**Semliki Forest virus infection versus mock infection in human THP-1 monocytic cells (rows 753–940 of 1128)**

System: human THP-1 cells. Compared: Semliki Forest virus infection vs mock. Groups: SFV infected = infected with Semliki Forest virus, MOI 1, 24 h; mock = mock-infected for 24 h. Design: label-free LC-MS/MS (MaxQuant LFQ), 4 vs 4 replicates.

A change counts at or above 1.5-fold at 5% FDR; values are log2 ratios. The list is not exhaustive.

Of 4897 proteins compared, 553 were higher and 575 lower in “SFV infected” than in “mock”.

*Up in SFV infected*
• GAMT (Guanidinoacetate N-methyltransferase) [+0.7, 4/4 agree]
• SRSF3 (Serine/arginine-rich splicing factor 3) [+0.7, 4/4 agree]
• SEH1L (Nucleoporin SEH1) [+0.7, 4/4 agree]
• MRPS30 (Large ribosomal subunit protein mL65) [+0.7, 4/4 agree]
• KIF3B (Kinesin-like protein KIF3B) [+0.7, 4/4 agree]
• NDUFB11 (NADH dehydrogenase [ubiquinone] 1 beta subcomplex subunit 11, mitochondrial) [+0.7, 4/4 agree]
• MT-CO2 (Cytochrome c oxidase subunit 2) [+0.7, 4/4 agree]
• HSP90B1 (Endoplasmin) [+0.7, 4/4 agree]
• ARPC1A (Actin-related protein 2/3 complex subunit 1A) [+0.7, 4/4 agree]
• ABCD3 (ATP-binding cassette sub-family D member 3) [+0.7, 4/4 agree]
• MRPL9 (Large ribosomal subunit protein bL9m) [+0.7, 4/4 agree]
• OXSM (3-oxoacyl-[acyl-carrier-protein] synthase, mitochondrial) [+0.7, 3/3 agree]
• UBFD1 (Ubiquitin domain-containing protein UBFD1) [+0.7, 4/4 agree]
• RAB23 (Ras-related protein Rab-23) [+0.7, 4/4 agree]
• RPL37A (Large ribosomal subunit protein eL43) [+0.7, 4/4 agree]
• CYB5R3 (NADH-cytochrome b5 reductase 3) [+0.7, 4/4 agree]
• EDC3 (Enhancer of mRNA-decapping protein 3) [+0.7, 4/4 agree]
• SETX (Probable helicase senataxin) [+0.7, 4/4 agree]
• PTRH2 (Peptidyl-tRNA hydrolase 2, mitochondrial) [+0.7, 4/4 agree]
• TMEM192 (Transmembrane protein 192) [+0.7, 4/4 agree]
• HSD17B4 (Peroxisomal multifunctional enzyme type 2) [+0.7, 4/4 agree]
• CRAT (Carnitine O-acetyltransferase) [+0.7, 4/4 agree]
• ANAPC4 (Anaphase-promoting complex subunit 4) [+0.7, 4/4 agree]
• COX6B1 (Cytochrome c oxidase subunit 6B1) [+0.7, 4/4 agree]
• MTCH2 (Mitochondrial carrier homolog 2) [+0.7, 4/4 agree]
• KLC2 (Kinesin light chain 2) [+0.7, 3/3 agree]
• RPS10 (Small ribosomal subunit protein eS10) [+0.7, 4/4 agree]
• RRAGC/RRAGD (Ras-related GTP-binding protein C) [+0.7, 4/4 agree]
• NDUFA4 (Cytochrome c oxidase subunit NDUFA4) [+0.7, 4/4 agree]
• RMDN3 (Regulator of microtubule dynamics protein 3) [+0.7, 4/4 agree]
• HM13 (Signal peptide peptidase) [+0.7, 4/4 agree]
• LSM12 (Protein LSM12) [+0.7, 4/4 agree]
• POLR1F (DNA-directed RNA polymerase I subunit RPA43) [+0.7, 4/4 agree]
• SLC25A5 (ADP/ATP translocase 2) [+0.7, 4/4 agree]
• CMAS (N-acylneuraminate cytidylyltransferase) [+0.7, 4/4 agree]
• TNPO1 (Transportin-1) [+0.7, 4/4 agree]
• WARS1 (Tryptophan--tRNA ligase, cytoplasmic) [+0.7, 4/4 agree]
• OCIAD1 (OCIA domain-containing protein 1) [+0.7, 4/4 agree]
• DNAJB6 (DnaJ homolog subfamily B member 6) [+0.7, 4/4 agree]
• FBXO6 (F-box only protein 6) [+0.7, 4/4 agree]
• ARL2 (ADP-ribosylation factor-like protein 2) [+0.7, 4/4 agree]
• POFUT1 (GDP-fucose protein O-fucosyltransferase 1) [+0.7, 4/4 agree]
• PSMD10 (26S proteasome non-ATPase regulatory subunit 10) [+0.7, 4/4 agree]
• CTSL (Procathepsin L) [+0.7, 4/4 agree]
• EXOSC4 (Exosome complex component RRP41) [+0.7, 4/4 agree]
• DDX47 (Probable ATP-dependent RNA helicase DDX47) [+0.7, 4/4 agree]
• GANAB (Neutral alpha-glucosidase AB) [+0.7, 4/4 agree]
• PTBP3 (Polypyrimidine tract-binding protein 3) [+0.7, 4/4 agree]
• RPL13 (Large ribosomal subunit protein eL13) [+0.7, 4/4 agree]
• ERAP1 (Endoplasmic reticulum aminopeptidase 1) [+0.7, 4/4 agree]
• NME3 (Nucleoside diphosphate kinase 3) [+0.7, 4/4 agree]
• TRAF2 (TNF receptor-associated factor 2) [+0.7, 4/4 agree]
• RAB2A (Ras-related protein Rab-2A) [+0.7, 4/4 agree]
• RPL23A (Large ribosomal subunit protein uL23) [+0.7, 4/4 agree]
• SFXN1 (Sideroflexin-1) [+0.7, 4/4 agree]
• MDH2 (Malate dehydrogenase, mitochondrial) [+0.7, 4/4 agree]
• AP4B1 (AP-4 complex subunit beta-1) [+0.7, 4/4 agree]
• GYG1 (Glycogenin-1) [+0.7, 4/4 agree]
• LSM14A (Protein LSM14 homolog A) [+0.7, 4/4 agree]
• COX20 (Cytochrome c oxidase assembly protein COX20, mitochondrial) [+0.7, 4/4 agree]
• CLK3 (Dual specificity protein kinase CLK3) [+0.7, 4/4 agree]
• TOMM40 (Mitochondrial import receptor subunit TOM40 homolog) [+0.7, 4/4 agree]
• MRPS33 (Small ribosomal subunit protein mS33) [+0.7, 4/4 agree]
• PRPSAP2 (Phosphoribosyl pyrophosphate synthase-associated protein 2) [+0.7, 4/4 agree]
• MAPRE2 (Microtubule-associated protein RP/EB family member 2) [+0.7, 4/4 agree]
• THEMIS2 (Protein THEMIS2) [+0.7, 4/4 agree]
• TRA2B (Transformer-2 protein homolog beta) [+0.7, 4/4 agree]
• TMED1 (Transmembrane emp24 domain-containing protein 1) [+0.7, 4/4 agree]
• TSFM (Elongation factor Ts, mitochondrial) [+0.7, 4/4 agree]
• NDUFA11 (NADH dehydrogenase [ubiquinone] 1 alpha subcomplex subunit 11) [+0.7, 4/4 agree]
• PSMD14 (26S proteasome non-ATPase regulatory subunit 14) [+0.7, 4/4 agree]
• MRPL45 (Large ribosomal subunit protein mL45) [+0.7, 4/4 agree]
• MRPL28 (Large ribosomal subunit protein bL28m) [+0.7, 4/4 agree]
• ACOT9 (Acyl-coenzyme A thioesterase 9, mitochondrial) [+0.7, 4/4 agree]
• FEN1 (Flap endonuclease 1) [+0.7, 4/4 agree]
• UQCRFS1/UQCRFS1P1 (Cytochrome b-c1 complex subunit Rieske, mitochondrial) [+0.7, 4/4 agree]
• MRPS18A (Large ribosomal subunit protein mL66) [+0.7, 4/4 agree]
• ALG2 (Alpha-1,3/1,6-mannosyltransferase ALG2) [+0.7, 4/4 agree]
• RBBP5 (Retinoblastoma-binding protein 5) [+0.7, 4/4 agree]
• SQSTM1 (Sequestosome-1) [+0.7, 4/4 agree]
• HMOX1 (Heme oxygenase 1) [+0.7, 4/4 agree]
• GGH (Gamma-glutamyl hydrolase) [+0.7, 4/4 agree]
• PHB1 (Prohibitin 1) [+0.7, 4/4 agree]
• SLC25A12 (Electrogenic aspartate/glutamate antiporter SLC25A12, mitochondrial) [+0.7, 4/4 agree]
• PGGT1B (Geranylgeranyl transferase type-1 subunit beta) [+0.7, 4/4 agree]
• STAG1 (Cohesin subunit SA-1) [+0.7, 4/4 agree]
• ACAD9 (Complex I assembly factor ACAD9, mitochondrial) [+0.7, 4/4 agree]
• AUP1 (Lipid droplet-regulating VLDL assembly factor AUP1) [+0.7, 4/4 agree]
• QPCTL (Glutaminyl-peptide cyclotransferase-like protein) [+0.7, 4/4 agree]
• MRPL22 (Large ribosomal subunit protein uL22m) [+0.7, 4/4 agree]
• PRKCB (Protein kinase C beta type) [+0.6, 4/4 agree]
• GFM1 (Elongation factor G, mitochondrial) [+0.6, 4/4 agree]
• RHOT2 (Mitochondrial Rho GTPase 2) [+0.6, 4/4 agree]
• RPL19 (Large ribosomal subunit protein eL19) [+0.6, 4/4 agree]

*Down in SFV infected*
• RNASEH2C (Ribonuclease H2 subunit C) [-0.8, 4/4 agree]
• RPS20 (Small ribosomal subunit protein uS10) [-0.8, 4/4 agree]
• NOL7 (U3 small nucleolar RNA-associated protein NOL7) [-0.8, 4/4 agree]
• VRK2 (Serine/threonine-protein kinase VRK2) [-0.8, 4/4 agree]
• ZC3H14 (Zinc finger CCCH domain-containing protein 14) [-0.8, 4/4 agree]
• TAF15 (TATA-binding protein-associated factor 2N) [-0.8, 4/4 agree]
• DDB2 (DNA damage-binding protein 2) [-0.8, 2/2 agree]
• MAGED2 (Melanoma-associated antigen D2) [-0.8, 4/4 agree]
• STX8 (Syntaxin-8) [-0.8, 4/4 agree]
• ELP4 (Elongator complex protein 4) [-0.8, 4/4 agree]
• HAX1 (HCLS1-associated protein X-1) [-0.8, 4/4 agree]
• TLR2 (Toll-like receptor 2) [-0.8, 4/4 agree]
• PTPRE (Receptor-type tyrosine-protein phosphatase epsilon) [-0.8, 4/4 agree]
• TONSL (Tonsoku-like protein) [-0.8, 4/4 agree]
• TTC27 (Tetratricopeptide repeat protein 27) [-0.8, 4/4 agree]
• WDR48 (WD repeat-containing protein 48) [-0.8, 4/4 agree]
• GBA1 (Lysosomal acid glucosylceramidase) [-0.8, 4/4 agree]
• HK3 (Hexokinase-3) [-0.8, 4/4 agree]
• TEX30 (Testis-expressed protein 30) [-0.8, 4/4 agree]
• ITGA4 (Integrin alpha-4) [-0.8, 4/4 agree]
• DDX56 (Probable ATP-dependent RNA helicase DDX56) [-0.8, 4/4 agree]
• RACGAP1 (Rac GTPase-activating protein 1) [-0.8, 4/4 agree]
• SEPHS2 (Selenide, water dikinase 2) [-0.8, 4/4 agree]
• MAPRE1 (Microtubule-associated protein RP/EB family member 1) [-0.8, 4/4 agree]
• TTI2 (TELO2-interacting protein 2) [-0.8, 4/4 agree]
• SNRNP27 (U4/U6.U5 small nuclear ribonucleoprotein 27 kDa protein) [-0.8, 4/4 agree]
• DUSP3 (Dual specificity protein phosphatase 3) [-0.8, 4/4 agree]
• UPF2 (Regulator of nonsense transcripts 2) [-0.8, 4/4 agree]
• SPC25 (Kinetochore protein Spc25) [-0.8, 4/4 agree]
• CYCS (Cytochrome c) [-0.8, 4/4 agree]
• GATAD2A (Transcriptional repressor p66-alpha) [-0.8, 4/4 agree]
• TRIOBP (TRIO and F-actin-binding protein) [-0.8, 3/3 agree]
• PHAX (Phosphorylated adapter RNA export protein) [-0.8, 4/4 agree]
• YTHDF2 (YTH domain-containing family protein 2) [-0.8, 4/4 agree]
• NFRKB (Nuclear factor related to kappa-B-binding protein) [-0.8, 4/4 agree]
• UBAP2 (Ubiquitin-associated protein 2) [-0.8, 4/4 agree]
• CZIB (CXXC motif containing zinc binding protein) [-0.8, 4/4 agree]
• FUNDC2 (FUN14 domain-containing protein 2) [-0.8, 4/4 agree]
• SDCBP (Syntenin-1) [-0.8, 4/4 agree]
• NCAM1 (Neural cell adhesion molecule 1) [-0.7, 4/4 agree]
• SLAIN2 (SLAIN motif-containing protein 2) [-0.7, 4/4 agree]
• MYO9B (Unconventional myosin-IXb) [-0.7, 4/4 agree]
• PRIM1 (DNA primase small subunit) [-0.7, 4/4 agree]
• TIMM13 (Mitochondrial import inner membrane translocase subunit Tim13) [-0.7, 4/4 agree]
• CD37 (Leukocyte antigen CD37) [-0.7, 3/3 agree]
• MKI67 (Proliferation marker protein Ki-67) [-0.7, 4/4 agree]
• CREB1/CREM (Cyclic AMP-responsive element-binding protein 1) [-0.7, 4/4 agree]
• RGS10 (Regulator of G-protein signaling 10) [-0.7, 4/4 agree]
• PLIN3 (Perilipin-3) [-0.7, 4/4 agree]
• RBMX (RNA-binding motif protein, X chromosome) [-0.7, 4/4 agree]
• SLC2A5 (Solute carrier family 2, facilitated glucose transporter member 5) [-0.7, 4/4 agree]
• TAF12 (Transcription initiation factor TFIID subunit 12) [-0.7, 4/4 agree]
• AKAP8L (A-kinase anchor protein 8-like) [-0.7, 4/4 agree]
• RWDD1 (RWD domain-containing protein 1) [-0.7, 4/4 agree]
• IPO8 (Importin-8) [-0.7, 4/4 agree]
• SRFBP1 (Serum response factor-binding protein 1) [-0.7, 4/4 agree]
• SSH3 (Protein phosphatase Slingshot homolog 3) [-0.7, 4/4 agree]
• INTS9 (Integrator complex subunit 9) [-0.7, 4/4 agree]
• WASF2 (Actin-binding protein WASF2) [-0.7, 4/4 agree]
• EP400 (E1A-binding protein p400) [-0.7, 4/4 agree]
• SNAP23 (Synaptosomal-associated protein 23) [-0.7, 4/4 agree]
• PAXX (Protein PAXX) [-0.7, 4/4 agree]
• LUZP1 (Leucine zipper protein 1) [-0.7, 4/4 agree]
• NIP7 (60S ribosome subunit biogenesis protein NIP7 homolog) [-0.7, 4/4 agree]
• POLR2J/POLR2J3/POLR2J2 (DNA-directed RNA polymerase II subunit RPB11-a) [-0.7, 4/4 agree]
• CHCHD3 (MICOS complex subunit MIC19) [-0.7, 4/4 agree]
• RRM2 (Ribonucleoside-diphosphate reductase subunit M2) [-0.7, 4/4 agree]
• CDK11B (Cyclin-dependent kinase 11B) [-0.7, 4/4 agree]
• SNX18 (Sorting nexin-18) [-0.7, 4/4 agree]
• THG1L (Probable tRNA(His) guanylyltransferase) [-0.7, 4/4 agree]
• FHOD1 (FH1/FH2 domain-containing protein 1) [-0.7, 4/4 agree]
• GATAD2B (Transcriptional repressor p66-beta) [-0.7, 4/4 agree]
• TNIP1 (TNFAIP3-interacting protein 1) [-0.7, 4/4 agree]
• TBC1D5 (TBC1 domain family member 5) [-0.7, 4/4 agree]
• PPIE (Peptidyl-prolyl cis-trans isomerase E) [-0.7, 4/4 agree]
• DYNLL1 (Dynein light chain 1, cytoplasmic) [-0.7, 4/4 agree]
• VAPB (Vesicle-associated membrane protein-associated protein B/C) [-0.7, 4/4 agree]
• TYMS (Thymidylate synthase) [-0.7, 4/4 agree]
• TCOF1 (Treacle protein) [-0.7, 4/4 agree]
• MTMR12 (Myotubularin-related protein 12) [-0.7, 4/4 agree]
• COL9A2 (Collagen alpha-2(IX) chain) [-0.7, 4/4 agree]
• PAK1 (Serine/threonine-protein kinase PAK 1) [-0.7, 4/4 agree]
• PPP4R2 (Serine/threonine-protein phosphatase 4 regulatory subunit 2) [-0.7, 4/4 agree]
• FCF1 (rRNA-processing protein FCF1 homolog) [-0.7, 4/4 agree]
• SPECC1 (Cytospin-B) [-0.7, 4/4 agree]
• ADGRL3 (Adhesion G protein-coupled receptor L3) [-0.7, 4/4 agree]
• SAFB2 (Scaffold attachment factor B2) [-0.7, 4/4 agree]
• IRF2BP2 (Interferon regulatory factor 2-binding protein 2) [-0.7, 4/4 agree]
• ATP6AP1 (V-type proton ATPase subunit S1) [-0.7, 4/4 agree]
• PLPBP (Pyridoxal phosphate homeostasis protein) [-0.7, 4/4 agree]
• HDGFL2 (Hepatoma-derived growth factor-related protein 2) [-0.7, 4/4 agree]
• NR3C1 (Glucocorticoid receptor) [-0.7, 4/4 agree]
• CNOT11 (CCR4-NOT transcription complex subunit 11) [-0.7, 4/4 agree]
• CBX3 (Chromobox protein homolog 3) [-0.7, 4/4 agree]